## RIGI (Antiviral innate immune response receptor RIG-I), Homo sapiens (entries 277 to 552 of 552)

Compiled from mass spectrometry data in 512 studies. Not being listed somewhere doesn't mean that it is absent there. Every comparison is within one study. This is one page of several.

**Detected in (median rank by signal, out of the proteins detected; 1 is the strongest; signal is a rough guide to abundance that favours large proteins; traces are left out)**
• BT-474 cells | no. 3700 of 6100 (3 studies, 3000 to 6400)
• testis | no. 3600 of 5700 (1 study)
• white matter | no. 3900 of 6900 (1 study)
• PC-3 cells | no. 4200 of 7500 (3 studies, 3000 to 4800)
• craniopharyngioma | no. 3500 of 5300 (1 study)
• DAOY cells | no. 3700 of 5900 (2 studies, 3200 to 4300)
• SK-MEL-28 cells | no. 5000 of 11000 (1 study)
• DLD-1 cells | no. 4600 of 8900 (3 studies, 3500 to 5100)
• cultured adipocytes | no. 3800 of 6000 (1 study)
• jejunal enterocytes | no. 3800 of 6200 (1 study)
• DKFZ-BT66 cells | no. 3700 of 5700 (1 study)
• germinal vesicle oocytes | no. 3800 of 6000 (1 study)
• medulloblastoma | no. 4300 of 7700 (2 studies, 4100 to 4500)
• embryonic stem cells | no. 4200 of 7200 (3 studies, 3500 to 5200)
• GP2d cells | no. 4100 of 6700 (1 study)
• pluripotent stem cells | no. 3700 of 5600 (1 study)
• DU145 cells | no. 3900 of 6000 (1 study)
• gingival fibroblasts (Homo sapiens with Human alphaherpesvirus 1) | no. 3600 of 5200 (1 study)
• medulloblastoma tumor | no. 4600 of 8300 (1 study)
• JHOC-5 cells | no. 4200 of 6900 (2 studies, 2800 to 5500)
• MCF10A cells | no. 4300 of 7400 (3 studies, 2800 to 4800)
• A2780 cells | no. 4000 of 6100 (2 studies, 3200 to 4700)
• H441 cells | no. 4500 of 7700 (2 studies, 4300 to 4700)
• T-ALL cells | no. 4400 of 7500 (1 study)
• iPSC-derived astrocytes (Homo sapiens with JC polyomavirus) | no. 4400 of 7600 (1 study)
• 1321N1 cells | no. 5300 of 11000 (1 study)
• SH-SY5Y cells | no. 4700 of 8400 (1 study)
• ARPE-19 cells | no. 4700 of 8300 (1 study)
• colon goblet cells | no. 4200 of 6800 (1 study)
• A549 cells | no. 4500 of 7500 (11 studies, middle half 1100 to 5100)
• synovial fibroblasts | no. 4000 of 6000 (1 study)
• EGI-1 cells | no. 4000 of 5800 (1 study)
• proximal tubular epithelial cells | no. 4200 of 6400 (1 study)
• iPSC-derived endothelial cells | no. 4300 of 6700 (1 study)
• iPSC-derived cardiomyocytes | no. 5500 of 11000 (1 study)
• colon cancer cells | no. 4100 of 6100 (1 study)
• HCCLM3 cells | no. 4100 of 5800 (1 study)
• D283 Med cells | no. 5200 of 9600 (1 study)
• lymphoma cell lines | no. 5200 of 9100 (1 study)
• HepG2 cells | no. 4900 of 8000 (10 studies, middle half 3100 to 5300)
• NCI-H660 cells | no. 5300 of 9500 (1 study)
• foreskin fibroblasts | no. 4700 of 7200 (1 study)
• OV231 cells | no. 4700 of 7200 (1 study)
• iPSC-derived dopaminergic neurons | no. 5200 of 8800 (1 study)
• jejunal mucosa | no. 4500 of 6400 (1 study)
• trophectoderm-like cells | no. 5200 of 8600 (1 study)
• OVCAR-8 cells | no. 4600 of 6600 (1 study)
• EBC-1 cells | no. 4700 of 7100 (1 study)
• lentoid bodies | no. 5300 of 8700 (1 study)
• A-498 cells | no. 4900 of 7400 (1 study)
• prefrontal cortex | no. 5300 of 8500 (1 study)
• TEX cells | no. 4700 of 6800 (1 study)
• VCaP cells | no. 4900 of 7100 (1 study)
• HMC3 cells | no. 5200 of 8200 (1 study)
• WM239A cells | no. 4900 of 7200 (1 study)
• BT-20 cells | no. 5300 of 8100 (1 study)
• colon organoids | no. 5200 of 7500 (1 study)
• LNCaP cells | no. 5900 of 8800 (1 study)

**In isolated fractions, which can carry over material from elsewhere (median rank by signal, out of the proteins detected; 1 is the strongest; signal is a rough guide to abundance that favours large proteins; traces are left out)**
• fibroblasts, cytosol (Homo sapiens with Murine respirovirus) | no. 280 of 5900 (1 study)
• brain white matter, myelin | no. 730 of 4600 (1 study)
• plasma cells, cell surface | no. 660 of 3500 (1 study)
• fibroblasts, organelles (Homo sapiens with Murine respirovirus) | no. 1100 of 6700 (1 study)
• foreskin fibroblasts, nucleus | no. 1000 of 4500 (1 study)
• cerebral cortex, microvessels | no. 1200 of 6100 (1 study)

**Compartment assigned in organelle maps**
• dense cytosol | MRC-5 cells, fibroblasts
• cytosol | U2OS cells

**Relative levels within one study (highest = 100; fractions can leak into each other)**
• thyroid cancer cells 100, urinary tract cancer cells 78, pleura cancer cell lines 77, kidney cancer cell lines 63, down to bone cancer cell lines 24
• HCC1187 cells 100, HCC1937 cells 75, BT-549 cells 61, HCC70 cells 55, down to SK-BR-3 cells 19
• HCC38 cells 100, HCC1143 cells 84, MDA-MB-157 cells 63, MCF7 cells 37, down to CAL-51 cells 28
• HCC2157 cells 100, MDA-MB-231 cells 91, HCC1937 cells 90, HCC1599 cells 78, down to SUM185PE cells 40
• Kupffer cells 100, liver sinusoidal endothelial cells 22, hepatocytes 12
• embryoid bodies 100, embryonic stem cells 87, foreskin fibroblasts 57
• MOLT-14 cells 100, TALL-104 cells 92, MOLT-13 cells 88, COG-LL-356h cells 84, down to COG-LL-394h cells 14
• SU.86.86 cells 100, TT cells 4, COR-L24 cells 2
• HUVEC 100, iPSC-derived endothelial cells 5, induced pluripotent stem cells 4
• CAL-33 cells 100, Jurkat cells 32, SK-N-AS cells 19, HEK293T cells 9
• stromal vascular fraction 100, white adipose tissue 61, adipocytes 38
• RPE1 cells 100, U2OS cells 78, HCT116 cells 55, HEK293T cells 14
• Panc 10.05 cells 100, SW1990 cells 69, HPAC cells 48, PANC-1 cells 48, down to MIA PaCa-2 cells 2
• Jurkat cells 100, GAMG cells 71, U2OS cells 18, HepG2 cells 9, down to HEK293 cells 2
• NIH:OVCAR-3 cells 100, KURAMOCHI cells 95, JHOC-5 cells 66, ES-2 cells 57, down to OVSAHO cells 36
• MDA-MB-231 cells 100, BT-549 cells 61, MCF10A cells 3

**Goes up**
• PR8 wild-type influenza A virus infection vs mock — human A549 cells — 5.5× (n=6)
• NS1 G184R vs NS1 G184 virus (F103/M106 background) — human A549 cells — 6.1× (n=6)
• NS1 G184R vs NS1 G184 virus (dsRNA-binding mutant, F103/M106 background) — human A549 cells — 5.4× (n=6)
• IFNα (500 U/ml, 16 h) vs no IFNα, in V5-EGFP expressing cells — human A549 cells expressing doxycycline-induced V5-tagged proteins — quantified only in EGFP IFN (n=3)
• interferon alpha (500 U/mL, 16 h) vs untreated, in eGFP-expressing cells — human A549 cells with doxycycline-induced expression of a V5-tagged protein — quantified only in eGFP IFN (n=3)
• influenza A virus infection (18 h) vs mock — human A549 cells — 6.2× (n=3)
• wild-type IFN-beta 1x vs mock — human A549 lung epithelial cells carrying an ISG15-promoter Renilla reporter (AIR cells) — 6.9× (n=3)
• wild-type IFN-beta 10x vs mock — human A549 lung epithelial cells carrying an ISG15-promoter Renilla reporter (AIR cells) — 22× (n=3)
• IFN-beta deltaS13 1x vs mock — human A549 lung epithelial cells carrying an ISG15-promoter Renilla reporter (AIR cells) — 17× (n=3)
• IFN-beta deltaS13 10x vs mock — human A549 lung epithelial cells carrying an ISG15-promoter Renilla reporter (AIR cells) — 36× (n=3)
• IFN-beta deltaS13 vs wild-type IFN-beta, both at 1x dose — human A549 lung epithelial cells carrying an ISG15-promoter Renilla reporter (AIR cells) — 2.5× (n=3)
• nsp15 H235A EndoU mutant vs wild-type SARS-CoV-2 (48 h) — human stem cell-derived lung alveolar type II epithelial cells — 2.5× (n=3)
• nsp15 H235A EndoU mutant vs wild-type SARS-CoV-2 (72 h) — human stem cell-derived lung alveolar type II epithelial cells — 3.3× (n=3)
• nsp15 K290A EndoU mutant vs wild-type SARS-CoV-2 (72 h) — human stem cell-derived lung alveolar type II epithelial cells — 4.3× (n=3)
• TGS1 knockdown vs control shRNA — human acute myeloid leukaemia cells — 1.6× (n=3)
• chronic granulomatous disease vs healthy — purified blood neutrophil granulocytes from humans — 2.4× (n=5)
• interferon gamma vs untreated — cultured human brain endothelial cells — 2.6× (n=3)
• triple-negative breast tumor vs matched adjacent non-tumor tissue — surgically resected breast tissue from patients with triple-negative breast cancer — 1.6× (n=9)
• KIF3A knockdown vs control siRNA — human BT-12 atypical teratoid/rhabdoid tumor cells — 1.8× (n=4)
• BT-549 triple-negative breast cancer cells vs non-tumorigenic MCF-10A cells — human BT-549 breast cancer cells vs human MCF-10A breast epithelial cells — 19× (n=9)
• RS-35d (20 µM, 24 h) vs DMSO vehicle — human BxPC-3 pancreatic ductal adenocarcinoma cells — quantified only in RS-35d (n=3)
• TNFa-mix vs untreated — human Caco-2 cells — 4.6× (n=6)
• SARS-CoV-2 infection (24 h) vs mock — human Caco-2 cells — 1.8× (n=3)
• SARS-CoV-2 infection (24 h) vs mock — human Calu-3 cells — 1.5× (n=3)
• ancestral SARS-CoV-2 (3 days) vs UV-inactivated ancestral virus — human Calu-3 lung adenocarcinoma cells — 2.5× (n=3)
• ancestral SARS-CoV-2 (3 days) vs not infected — human Calu-3 lung adenocarcinoma cells — 2.5× (n=3)
• alpha variant SARS-CoV-2 (3 days) vs not infected — human Calu-3 lung adenocarcinoma cells — 2.6× (n=3)
• ancestral SARS-CoV-2 (7 days) vs UV-inactivated ancestral virus — human Calu-3 lung adenocarcinoma cells — 2.5× (n=3); this study has 2 more such comparisons
• 100 U interferon-beta vs vehicle at time point 6 — primary human CD4 T cells — 2× (n=4)
• 1000 U interferon-beta vs vehicle at time point 6 — primary human CD4 T cells — 2.1× (n=4)
• 100 U interferon-beta vs vehicle at time point 7 — primary human CD4 T cells — 4.4× (n=4)
• 1000 U interferon-beta vs vehicle at time point 7 — primary human CD4 T cells — 4.5× (n=4)
• KIF3A knockdown vs control siRNA — human CHLA-266 atypical teratoid/rhabdoid tumor cells — 4.4× (n=4)
• 1% O2 vs 20% O2 for 7 days — primary human coronary artery endothelial cells cultured for 7 days — 1.7× (n=5)
• FBL knockdown vs scrambled control, 96 h — cultured human cells — 1.4× (n=3)
• LIN28B siRNA vs non-targeting control siRNA — human Daoy medulloblastoma cells — 2.1× (n=3)
• DRESS vs healthy skin — pan-cytokeratin-positive keratinocytes laser-microdissected from FFPE skin biopsies of people — 2.1× (n=5)
• toxic epidermal necrolysis vs healthy skin — pan-cytokeratin-positive keratinocytes laser-microdissected from FFPE skin biopsies of people — 4× (n=5)
• Sendai virus infection vs uninfected — subcellular fractions of human fibroblast cells — 2× (n=3)
• Sendai virus (6 h) vs uninfected — human fibroblast cells — 3.1× (n=2)
• Sendai virus (8 h) vs uninfected — human fibroblast cells — 6.4× (n=2)
• HSV-1 infection 36 h vs 0 h — human gingival fibroblasts cultured in vitro — 8× (n=3)
• HSV-1 infection 48 h vs 0 h — human gingival fibroblasts cultured in vitro — 8.1× (n=3)
• HSV-1 infection 72 h vs 0 h — human gingival fibroblasts cultured in vitro — 8.5× (n=3)
• YRDC knockdown vs control knockdown, both in high threonine medium — human GSC456 glioblastoma stem cells — 1.8× (n=4)
• IL-1β vs vehicle control — human HaCaT keratinocyte cell pellets — 3.5× (n=5)
• TNF-α vs vehicle control — human HaCaT keratinocyte cell pellets — 3.8× (n=5)
• USP18 knockout vs wild type, both treated with IFN — human HAP1 cells — 10× (n=3)
• IFNγ vs untreated — human HAP1 wild-type cells — 1.6× (n=3)
• HCMV infection (48 h) vs mock, in wild-type cells — human HFF-1 foreskin fibroblasts — 52× (n=4)
• HCMV infection (72 h) vs mock, in wild-type cells — human HFF-1 foreskin fibroblasts — 21× (n=4)
• HCMV infection (48 h) vs mock, in ZAP knockout cells — human HFF-1 foreskin fibroblasts — 34× (n=4)
• HCMV infection (72 h) vs mock, in ZAP knockout cells — human HFF-1 foreskin fibroblasts — 22× (n=4)
• MVA infection (18 h) vs mock-infected — human HFFF-TERT telomerase-immortalised foreskin fibroblasts — 1.5× (n=2)
• MVA infection with cytosine arabinoside (18 h) vs mock-infected — human HFFF-TERT telomerase-immortalised foreskin fibroblasts — 4.3× (n=2)
• heat-inactivated MVA (18 h) vs mock-infected — human HFFF-TERT telomerase-immortalised foreskin fibroblasts — 16× (n=2)
• venetoclax-azacitidine resistant subline vs parental — human HL-60 acute myeloid leukemia cells — 1.6× (n=4)
• PHD2 and GSTP1 double knockout vs control — human HT29 colorectal cancer cells — 1.6× (n=3)
• 25 µM mitragynine (24 h) vs DMSO vehicle — human HT-29 colorectal adenocarcinoma cells — 1.9× (n=5)
• 50 µM mitragynine (24 h) vs DMSO vehicle — human HT-29 colorectal adenocarcinoma cells — 1.7× (n=5)
• ionizing radiation-induced senescence vs proliferating cells — human hTERT RPE-1 retinal pigment epithelial cells — 2.8× (n=4)
• lesional psoriasis skin vs healthy control skin — laser-microdissected inner epidermis (excluding stratum corneum) of human skin biopsies — 1.5× (n=8)
• TNFα and IL-1β stimulation (7 days) vs unstimulated — small extracellular vesicles from the supernatant of human iPSC-derived astrocytes — 98× (n=5)
• day 17 of differentiation vs day 0 — human induced pluripotent stem cells differentiated into keratinocytes in culture — 5.2× (n=5)
• passage 0 vs day 17 of differentiation — human induced pluripotent stem cells differentiated into keratinocytes in culture — 2.9× (n=5)
• LPS (6 h) vs unstimulated — human iPSC-derived macrophages (KOLF2 line) differentiated in culture — 3× (n=3)
• LPS (24 h) vs unstimulated — human iPSC-derived macrophages (KOLF2 line) differentiated in culture — 3.1× (n=3)
• day 4 of differentiation vs day 0 iPSCs — human Ff-I01 iPSCs differentiated into hepatocyte-like cells in 2D culture — 2.1× (n=2)
• day 7 of differentiation vs day 0 iPSCs — human Ff-I01 iPSCs differentiated into hepatocyte-like cells in 2D culture — 1.4× (n=3)
• day 9 of differentiation vs day 0 iPSCs — human Ff-I01 iPSCs differentiated into hepatocyte-like cells in 2D culture — 2.6× (n=3)
• day 11 of differentiation vs day 0 iPSCs — human Ff-I01 iPSCs differentiated into hepatocyte-like cells in 2D culture — 1.9× (n=3)
• day 21 of differentiation vs day 0 iPSCs — human Ff-I01 iPSCs differentiated into hepatocyte-like cells in 2D culture — 1.8× (n=3)
• apical-out suspension culture vs Matrigel culture, both in differentiation medium for 6 days — human jejunal enteroids derived from adult stem cells — 6.6× (n=4)
• CTL019 CAR-T cells (3 days) vs no CAR-T cells, non-targeting control — human JeKo-1 mantle cell lymphoma cells with CRISPR activation — 2.9× (n=3)
• erdafitinib-resistant vs parental — human JMSU1 bladder cancer cells — 2.9× (n=3)
• chronic BRAF-inhibitor resistant vs parental, both DMSO-treated — human K029A melanoma cells — 1.3× (n=3)
• lymphocyte-rich hepatocellular carcinoma vs adjacent normal tissue — formalin-fixed paraffin-embedded liver tissue from patients with hepatocellular carcinoma — 1.8× (n=13)
• TGF-β1 (10 days) vs untreated — human MCF10A cells — 1.5× (n=2)
• CDS2 knockout vs control sgRNA — human MCF7 breast cancer cells — 3.5× (n=4)
• cisplatin-resistant vs cisplatin-sensitive — human MDA-MB-231 triple-negative breast cancer cells — 1.6× (n=3)
• palbociclib (7 days) vs DMSO, in serum-containing medium — human MDA-MB-231 breast cancer cells — 1.4× (n=2)
• MDA-MB-231 triple-negative breast cancer cells vs non-tumorigenic MCF-10A cells — human MDA-MB-231 breast cancer cells vs human MCF-10A breast epithelial cells — 29× (n=9)
• cytokine treatment vs untreated — human melanoma cells (total cell lysate) — 25× (n=3)
• doxycycline-induced EWSR1-FLI1 knockdown vs untreated — human MHH-ES-1 Ewing sarcoma cells with doxycycline-inducible EWSR1-FLI1 shRNA — 2.1× (n=3)
• pomalidomide (24 h) vs DMSO — human MM.1S multiple myeloma cells — 1.4× (n=2)
• YKL-06-102 (24 h) vs DMSO — human MM.1S multiple myeloma cells — 1.8× (n=2)
• M1 polarization (LPS + IFN-gamma) vs M2 polarization (IL-4 + IL-13) — in vitro polarized macrophages derived from blood monocytes of healthy donors — 4.6× (n=3)
• SARS-CoV-2 infection (72 h) vs mock infection — primary human nasal epithelial cells differentiated at air-liquid interface — 2.6× (n=6)
• IFN-γ (24 h) vs no IFN-γ, both with negative control siRNA — human NCI-H1944 lung adenocarcinoma cells — 1.6× (n=3)
• IFN-γ (48 h) vs no IFN-γ, both with negative control siRNA — human NCI-H1944 lung adenocarcinoma cells — 1.8× (n=3)
• IFN-γ (24 h) vs no IFN-γ, both with PTP4A1 siRNA — human NCI-H1944 lung adenocarcinoma cells — 1.8× (n=3)
• IFN-γ (48 h) vs no IFN-γ, both with PTP4A1 siRNA — human NCI-H1944 lung adenocarcinoma cells — 1.7× (n=3)
• HPV8 E7 expression vs empty vector — human N/TERT keratinocytes grown on fibronectin-coated dishes for 96 h — 1.8× (n=6)
• re-adherent cells vs spheroids — human epithelial ovarian cancer cells — 1.4× (n=3)
• ATG9A knockout vs sgGAL4 control — human OVCAR-8 ovarian cancer cells — 2.4× (n=3)
• 500 nM brequinar (7 days) vs DMSO — human PaTu-8902 pancreatic cancer cells — 1.7× (n=3)
• 5 uM brequinar (7 days) vs DMSO — human PaTu-8902 pancreatic cancer cells — 1.6× (n=3)
• long-term zinc treatment vs untreated — human PC-3 prostate cancer cells — 5.2× (n=3)
• day 3 vs day 0 of neuronal induction, 2D culture — human ReNcell neural stem cells differentiated into neurons — 1.7× (n=2)
• day 8 vs day 0 of neuronal induction, 2D culture — human ReNcell neural stem cells differentiated into neurons — 2.8× (n=2)
• day 18 vs day 0 of neuronal induction, 2D culture — human ReNcell neural stem cells differentiated into neurons — 2.8× (n=2)
• day 8 vs day 0 of neuronal induction, 3D culture — human ReNcell neural stem cells differentiated into neurons — 2× (n=2)
• day 18 vs day 0 of neuronal induction, 3D culture — human ReNcell neural stem cells differentiated into neurons — 2× (n=2)
• palbociclib 6 days vs 2 days — human RPE1 cells arrested in G1 with palbociclib — 1.5× (n=3)
• palbociclib alone (enlarged) vs palbociclib plus Torin1 for 6 days — human RPE1 cells arrested in G1 with palbociclib — 2.1× (n=3)
• enlarged cells vs contact-inhibited cells, both in palbociclib for 6 days — human RPE1 cells arrested in G1 with palbociclib — 1.7× (n=3)
• differentiated vs undifferentiated, wild type — human SH-SY5Y neuroblastoma cells — quantified only in Diff WT (n=3)
• differentiation for 10 days vs undifferentiated, wild type — human SH-SY5Y neuroblastoma cells — 2.6× (n=3)
• IFNγ priming vs no priming, both infected with EPEC-0 for 2 h — human SNU-C5 colorectal cancer cells — 2.2× (n=2)
• IFNγ priming vs no priming, both infected with EPEC-1 for 2 h — human SNU-C5 colorectal cancer cells — 2.5× (n=2)
• periprosthetic joint infection vs non-infectious arthroplasty failure — sonicate fluid from arthroplasty components removed at revision surgery from people — 4.7× (n=24)
• semantic dementia vs non-demented controls — laser-microdissected grey matter of temporal cortex from human post-mortem brain — 1.6× (n=22)
• Semliki Forest virus infection vs mock — human THP-1 cells — 4.9× (n=4)
• interferon alpha (10 ng/mL, 16 h) vs untreated — human THP-1 monocytic cells — 3.3× (n=3)
• LPS (100 ng/ml, 8 h) vs unstimulated — PMA-differentiated human THP-1 cells expressing dCas9-KRAB (CRISPRi) — 4.9× (n=6)
• 40 nM bis-HTE-dd-cGAMP for 18 h vs untreated — human THP-1 monocytic cells — 10× (n=4)
• heat-inactivated MVA (12 h) vs mock-infected (12 h) — PMA-differentiated human THP-1 macrophages — 4.1× (n=2)
• LPS + IFNγ (48 h) vs PBS control — PMA-differentiated human THP-1 macrophages — 6.3× (n=4)
• tRNALeu(TAA) transfection vs no tRNA, both with 100 nM camptothecin — human TOV-112D ovarian cancer cells treated with transfection reagent — 20× (n=3)
• 2% DMSO vs N2B27 medium without DMSO — human naive pluripotent stem cells differentiated in 2D culture toward trophectoderm — 2.8×
• BAP1 overexpression vs control — trophoblast organoids derived from human trophoblast stem cells — 4× (n=3)
• prostratin vs untreated — human U1 promonocytic cells latently infected with HIV-1 — 1.7× (n=3)
• prostratin vs untreated — human U937 promonocytic cells — 1.8× (n=3)
• DON vs untreated — human U937 promonocytic cells — 1.3× (n=3)
• DON plus prostratin vs untreated — human U937 promonocytic cells — 1.5× (n=3)
• aging vs control — human WI-38 fibroblast cells — 1.8×

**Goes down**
• dBET6-resistant vs parental — human A1847 ovarian cancer cells — 2.3× (n=4)
• gemcitabine plus JNK-IN-8 vs gemcitabine alone — human A375 melanoma cells — quantified only in gemcitabine (n=3)
• osteogenic induction for 14 days vs growth medium (day 0), control shRNA cells — human ASC/TERT1 adipose-derived mesenchymal stem cells carrying a control shRNA vector — 1.6× (n=3)
• HIV-1 and SARS-CoV-2 co-infection vs mock — primary human brain astrocytes cultured from healthy cortical tissue — 1.9× (n=3)
• EBV infection (2 days) vs uninfected — primary B cells isolated from human peripheral blood and cultured — 1.3× (n=3)
• EBV infection (4 days) vs uninfected — primary B cells isolated from human peripheral blood and cultured — 1.4× (n=3)
• EBV infection (7 days) vs uninfected — primary B cells isolated from human peripheral blood and cultured — 1.5× (n=3)
• EBV infection (14 days) vs uninfected — primary B cells isolated from human peripheral blood and cultured — 1.5× (n=3)
• EBV infection (28 days) vs uninfected — primary B cells isolated from human peripheral blood and cultured — 1.5× (n=3)
• DZNep vs vehicle, SARS-CoV-2 infected — primary normal human bronchial epithelial cells (NHBE) grown in culture — 1.5× (n=6)
• 48 h after BCR stimulation vs before stimulation — primary chronic lymphocytic leukemia B cells from peripheral blood of patients, cultured ex vivo — 1.7× (n=6)
• 96 h after BCR stimulation vs before stimulation — primary chronic lymphocytic leukemia B cells from peripheral blood of patients, cultured ex vivo — 2.4× (n=6)
• 14 days of differentiation (PBS) vs undifferentiated — human neural stem cells differentiated in culture for 14 days vs human neural stem cells in culture — quantified only in undifferentiated (n=3)
• embryoid bodies vs iPSCs — embryoid bodies differentiated from human hi12 iPSCs vs human hi12 induced pluripotent stem cells — 2.5× (n=3)
• day 1 vs day 0 of neuronal differentiation — H9 human embryonic stem cells differentiating into induced neurons by NGN2 induction — 1.5× (n=2)
• day 2 vs day 0 of neuronal differentiation — H9 human embryonic stem cells differentiating into induced neurons by NGN2 induction — 2.5× (n=2)
• day 4 vs day 0 of neuronal differentiation — H9 human embryonic stem cells differentiating into induced neurons by NGN2 induction — 3.9× (n=2)
• day 6 vs day 0 of neuronal differentiation — H9 human embryonic stem cells differentiating into induced neurons by NGN2 induction — 4× (n=2); this study has 3 more such comparisons
• day 7 of neuronal induction vs undifferentiated iPSCs — human iPSC-derived cells carrying doxycycline-inducible NGN2, cultured feeder-free — 3.4× (n=3)
• day 14 of neuronal induction vs undifferentiated iPSCs — human iPSC-derived cells carrying doxycycline-inducible NGN2, cultured feeder-free — 2.8× (n=3)
• iPSC 201B7 vs parental dermal fibroblasts — human induced pluripotent stem cells 201B7 vs human dermal fibroblasts HDF1388 in culture — 1.6× (n=3)
• day 3 of neuronal differentiation vs undifferentiated iPSCs — human KOLF2.1J iPSCs differentiated into neurons in culture — 3.6× (n=5)
• day 14 of neuronal differentiation vs undifferentiated iPSCs — human KOLF2.1J iPSCs differentiated into neurons in culture — quantified only in day 0 (n=5)
• day 1 vs day 0 of doxycycline-induced NGN3 differentiation — human NGN3-inducible iPSC-derived neurons (NGN3m line) differentiated in culture — 1.7× (n=3)
• day 3 vs day 0 of doxycycline-induced NGN3 differentiation — human NGN3-inducible iPSC-derived neurons (NGN3m line) differentiated in culture — quantified only in Day 0 (n=3)
• day 5 vs day 0 of doxycycline-induced NGN3 differentiation — human NGN3-inducible iPSC-derived neurons (NGN3m line) differentiated in culture — quantified only in Day 0 (n=3)
• hepatocellular carcinoma tumor vs matched adjacent non-tumor tissue — liver tissue of hepatocellular carcinoma patients — 2.5× (n=8)
• LNCaP prostate cancer cells vs benign RWPE-1 cells, both in MEM — human LNCaP prostate cancer cells vs human RWPE-1 benign prostate epithelial cells — 2.7× (n=3)
• M2a vs M1 polarization, both in 2D culture — human macrophages cultured on type I collagen — 10× (n=2)
• co-culture with MDA-MB-231 cells (24 h, Transwell) vs culture alone — human MCF7 breast cancer cells — 1.4× (n=3)
• long-term estrogen-deprived (LTED) vs parental, both serum-starved and unstimulated — human MCF7 breast cancer cells — 3.5× (n=3)
• tamoxifen-resistant (TAMR) vs parental, both serum-starved and unstimulated — human MCF7 breast cancer cells — 4.9× (n=3)
• long-term estrogen-deprived (LTED) cells in their own estrogen-free medium vs parental cells in normal medium — human MCF7 breast cancer cells — 9.5× (n=3)
• tamoxifen-resistant (TAMR) cells with 4-hydroxytamoxifen vs parental cells in normal medium — human MCF7 breast cancer cells — 6.2× (n=3)
• long-term estrogen deprivation vs parental regular medium — human MCF7 breast cancer cells — 9.4× (n=3)
• day 2 vs day 0 of adipogenic induction, no inhibitor — human mesenchymal stem cells during induced adipogenic differentiation — 1.8× (n=3)
• M2a (M-CSF, then IL-4 and IL-13) vs M1 (GM-CSF, then LPS and IFN-γ) — primary human monocyte-derived macrophages differentiated in vitro from blood CD14+ monocytes — 12× (n=4)
• EZH2 inhibitor vs DMSO — human OCI-Ly18 diffuse large B cell lymphoma cells — 1.6× (n=4)
• DOT1L inhibitor plus EZH2 inhibitor vs DMSO — human OCI-Ly18 diffuse large B cell lymphoma cells — 1.5× (n=4)
• STAU1 knockdown vs control — human RD embryonal rhabdomyosarcoma cells — 1.8× (n=3)
• KSFM vs MEM culture medium in RWPE-1 cells — human RWPE-1 benign prostate epithelial cells — 3.3× (n=3)
• 10 µM TBBPS vs DMSO (8 days) — in vitro differentiated human SGBS adipocytes — 1.6× (n=4)
• 2-bromopalmitate vs DMSO vehicle — PMA-differentiated human THP-1 macrophages stimulated with LPS and IFNγ for 3 h — 2.6× (n=3)
• CPSF6 knockdown vs non-silencing control, both at 39 °C — human U-2 OS osteosarcoma cells — 1.6× (n=4)
• TBXT-inhibiting DARPin D4 vs control DARPin E3_5, both with non-targeting sgRNA — human UM-Chor1 chordoma cells expressing Cas9 — 3.9× (n=3)
• TBXT-inhibiting DARPin D4 vs control DARPin E3_5, both with IGFBP3 knockout — human UM-Chor1 chordoma cells expressing Cas9 — 2.4× (n=3)

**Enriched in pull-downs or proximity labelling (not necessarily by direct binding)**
• RNA1.2 sense probe vs antisense probe — lncRNA RAP-MS pull-downs from human foreskin fibroblasts lytically infected with HCMV Toledo — quantified only in RNA1.2 sense (n=2)
• SAD P protein wild-type pull-down vs negative control pull-down — pull-downs from human HEK293T cells — 4× (n=3)
• SAD P protein S179P mutant pull-down vs negative control pull-down — pull-downs from human HEK293T cells — 4.5× (n=3)
• PPP4R3A-Venus vs Venus alone, V5 control cells, untreated — affinity purifications from human OVCAR5 cells — quantified only in V5 R3A (n=3)
• poly(I:C) vs poly(C) — nucleic acid affinity pull-downs from lysates of human THP-1 cells — 6700× (n=4)
• poly(A:U) vs poly(U) — nucleic acid affinity pull-downs from lysates of human THP-1 cells — 320× (n=4)
• 5' triphosphate ssRNA vs 5' hydroxyl ssRNA — nucleic acid affinity pull-downs from lysates of human THP-1 cells — quantified only in ssRNA-PPP (n=3)
• 2'5'OA vs ATP — nucleic acid affinity pull-downs from lysates of human THP-1 cells — quantified only in 2'5'OA (n=4)

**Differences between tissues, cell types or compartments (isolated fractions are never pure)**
• late vs early endosomes, infected without amphotericin B — Homo sapiens A549 cells — 2× higher (n=3)
• primary adipocytes vs stromal vascular fraction — Homo sapiens — 2.6× lower (n=7)
• immune-enriched vs tumor-enriched cellular neighborhood — archival FFPE triple-negative breast cancer tissue, laser-microdissected cellular neighborhoods — 2× lower (n=4)
• nucleus vs cytosol, resting cells — Homo sapiens CD4+ T cells — 4.7× lower (n=3)
• membrane/organelle fraction vs cytosol, resting cells — Homo sapiens CD4+ T cells — 3.5× lower (n=3)
• foreskin fibroblasts vs HS980 embryonic stem cells — Homo sapiens — 1.5× lower (n=3)
• nuclear vs cytoplasmic fraction, mock-infected — Homo sapiens foreskin fibroblasts — 3.8× higher (n=3)
• HUVECs vs iPSCs — Homo sapiens — 19× higher (n=3)
• KURAMOCHI vs OVSAHO cells — Homo sapiens — 2.4× higher (n=6)
• KURAMOCHI vs CAOV3 cells — Homo sapiens — 1.9× higher (n=6)
• islets vs exocrine tissue, non-pregnant — Homo sapiens — 1.7× lower (n=6)
• whole adipose tissue vs stromal vascular fraction — Homo sapiens — 1.6× lower (n=7)

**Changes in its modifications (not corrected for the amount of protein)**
• K172 GlyGly(K) remnant of ubiquitin and ISG15 conjugation (O95786): ISG15 knockdown vs control — lipid droplets isolated from oleic acid-treated, Mycobacterium tuberculosis-infected human THP-1 macrophages — quantified only in Control (n=3)
• K858 GlyGly(K) remnant of ubiquitin and ISG15 conjugation (O95786): ISG15 knockdown vs control — lipid droplets isolated from oleic acid-treated, Mycobacterium tuberculosis-infected human THP-1 macrophages — 2.2× lower (n=3)